== Heterogeneous nuclear ribonucleoprotein M-like isoform X1 (LOC106573572) in Salmo salar ==

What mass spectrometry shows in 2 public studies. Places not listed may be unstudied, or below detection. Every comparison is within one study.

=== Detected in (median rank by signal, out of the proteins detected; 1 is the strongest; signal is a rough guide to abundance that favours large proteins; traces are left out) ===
pituitary gland  no. 420 of 9400 (1 study)
cerebellum  no. 460 of 9300 (1 study)
telencephalon  no. 800 of 9700 (1 study)
optic tectum  no. 990 of 9400 (1 study)
medulla oblongata  no. 1600 of 9100 (1 study)
skin mucus  no. 550 of 860 (1 study)